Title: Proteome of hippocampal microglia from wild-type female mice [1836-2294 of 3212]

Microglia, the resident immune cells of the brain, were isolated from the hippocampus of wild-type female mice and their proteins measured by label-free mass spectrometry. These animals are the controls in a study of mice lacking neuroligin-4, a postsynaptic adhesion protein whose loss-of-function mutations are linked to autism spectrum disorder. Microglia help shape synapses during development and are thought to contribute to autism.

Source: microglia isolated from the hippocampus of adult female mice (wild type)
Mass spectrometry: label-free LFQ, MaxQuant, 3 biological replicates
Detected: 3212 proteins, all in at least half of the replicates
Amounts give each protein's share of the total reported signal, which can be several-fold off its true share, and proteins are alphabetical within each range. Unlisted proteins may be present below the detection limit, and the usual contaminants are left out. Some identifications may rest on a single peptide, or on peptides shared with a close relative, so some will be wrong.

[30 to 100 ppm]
Abcb7; Abcc1; Abcd3; Acap2; Acox1; Acp2; Acsl6; Acss3; Acta2/Actg2; Acy1; Adk; Adprs; Adss2; Ago1; Aip; Akap8; Akap9; Akr1e2.
Akt2; Alad; Alg2; Ap1s2; Aprt; Arap1; Arf6; Arfgef2; Arfip1; Arglu1; Arhgap5; Arhgef1; Arhgef2; Arid1a; Arl6ip5; Arl8a; Asrgl1; Atad1.
Atg7; Atp13a1; Atp1b2; Atp5mk; Atp7a; Atrx; Atxn10; Auh; Babam2; Bckdha; Bckdhb; Bles03; Brox; Ca4; Cad; Capn1; Card9; Cars1.
Casp1; Casp6; Cavin2; Cbfb; Cbr4; Cd59a; Cdc73; Cdk5; Cdk5rap3; Cdkn2aip; Cds2; Cep135; Chlsn; Chmp1b1/Chmp1b2; Chordc1; Clint1; Clip2; Cnn3.
Cntn1; Cobll1; Col1a1; Col1a2; Commd1; Commd2; Commd3; Commd7; Cops7b; Cpne2; Cpne6; Cpsf2; Crlf3; Crot; Csnk2a2; Cstf1; Ctage5; Ctnnal1.
Ctr9; Cul1; Cul2; Cyfip2; Czib; Dclk1; Dctn3; Dctn4; Dcun1d1; Ddi2; Ddx39a; Dglucy; Dguok; Diablo; Dis3; Dnaja3; Dnaja4; Dnajb1.
Dnm1; Dock1; Dock4; Dock9; Dpysl3; Dynll2; Edc4; Edf1; Emb; Emc2; Emc7; Emc8; Engase; Eno3; Enpp4; Eny2; Epn1; Epn3.
Eps8l2; Ero1a; Esyt2; Exoc2; Exoc4; Exoc8; Exog; Exosc10; Exosc2; Exosc4; F11r; Fabp5; Faf2; Fahd1; Faim; Fam114a2; Fdps; Fhl3.
Fkbp1a; Flot1; Fmnl3; Frg1; Fuom; Fyb1; Fyco1; Gbp3; Gclc; Gde1; Gfm1; Ggps1; Gla; Gng2; Golga5; Gosr1; Gphn; Grap.
Gripap1; Grk2; Grpel1; Gstz1; Gtpbp1; Gyg1; H2-D1; H2ac20/Hist2h2aa1; Hebp1; Hs1bp3; Hspa4l; Huwe1; Ifi211/Ifi205a; Ikbkg; Ilvbl; Inpp1; Irf5; Isca2.
Itga1; Itpr2; Itsn1; Kdm1a; Khdrbs3; Klc1; Lamc3; Lancl1; Lcp2; Lipa; Lrba; Lrrc47; Lrrc57; Ltf; Lxn; Lzic; Lztfl1; Mad1l1.
Mapkapk2; Mars1; Mef2c/Mef2a; Memo1; Metap1; Mia3; Micos13; Mix23; Morc3; Morf4l1; Mpdz; Mpeg1; Mpp1; Mpp7; Mri1; Mrpl12; Msh2; Msrb2.
Mta1; Mtch2; Myo1b; Myo1d; Myo5b; Myo6; Naa50; Nadk2; Nagk; Naglu; Ncald; Ncbp1; Ncbp2; Nceh1; Nck1; Nckap1; Ncln; Ncoa5.
Ndufa7; Ndufb3; Ndufb5; Ndufb6; Ndufb8; Nek7; Nek9; Nenf; Neu4; Ngp; Niban1; Nolc1; Nop10; Nqo2; Nrbp1; Nudt16; Nudt16l1; Nudt5.
Numb; Nup37; Nup43; Nup85; Nup88; Ocln; Ogt; Osbpl1a; Osgep; P2rx7; Pabpc4; Pacsin1; Paf1; Pals2; Papola; Parn; Pbdc1; Pbrm1.
Pcbd2; Pcif1; Pdcd5; Pde3b; Pdlim4; Pds5a; Pecr; Pfn2; Pgrmc2; Phf5a; Pigs; Pip4k2b; Plcg1; Plcl1; Plin3; Plod3; Pmpca; Pmpcb.
Pnpo; Poldip2; Polr2d; Ppih; Ppil1; Ppm1a; Ppm1h; Ppp1cc; Ppp1r14b; Ppp2r5c; Ppp4r2; Prkaa1; Prkacb; Prkag1; Prpf38a; Prpf38b; Prpf4; Prps1l1.
Prpsap1; Psmb10; Psmb5; Psme3; Ptges2; Ptp4a2; Ptpra; Qrich1; Rab22a; Rab32; Rab3a; Rab3gap1; Rab3gap2; Rab6a; Rabep2; Rad23a; Rad50; Ranbp3.
Rap1a; Rap2a; Rbbp5; Rbm15; Rbm17; Rbm26; Rbm47; Rbm5; Rdh5; Reep5; Rela; Rexo2; Rigi; Rilpl1; Rnf114; Rnf213; Rnmt; Rock1.
Rpa1; Rpa2; Rpa3; Rpl21; Rpl27a; Rpl34; Rpl37a; Rps17; Rps6ka3; Rraga/Rragb; S100a6; S100b; Safb; Samm50; Scrn2; Scrn3; Sec14l2; Sec16a.
Sec24b; Sec63; Sephs2; Septin10; Serbp1; Serhl; Sfxn1; Shmt2; Slc12a4; Slc1a3; Slc27a1; Slc38a3; Smarcb1; Smarcc1; Snrpc; Son; Sorbs1; Spcs3.
Srp14; Srp9; Ssr1; Stam; Stim1; Stk4; Stt3a; Stx6; Suox; Syne1; Synj1; Sypl1; Tacc1; Tapbp; Tbc1d9b; Tbcel; Tbl1x; Tfam.
Thoc1; Thoc2; Thoc3; Thoc7; Thrap3; Timm10; Timm44; Timm50; Timm8b; Tjp2; Tle3; Tmx1; Tmx3; Tnfaip8; Tnpo2; Tom1l2; Tpd52; Tpd52l2.
Tra2a; Trappc3; Trappc6b; Trappc8; Trim12c; Trip12; Trnt1; Trpv4; Tsfm; Ttc38; Txnrd2; Uba5; Uba6; Uba7; Ube2g2; Ublcp1; Ubqln1; Ubr4.
Ubxn7; Uchl5; Ufd1; Ufsp2; Uqcr10; Urod; Usp24; Vamp8; Vps13c; Vps25; Vps33a; Vps36; Vps37b; Vps39; Vps52; Vti1b; Washc4; Washc5.
Wdfy1; Wdr11; Wdr26; Ybx1; Zfr; Zmpste24; Znf207; Znf22; Znf638.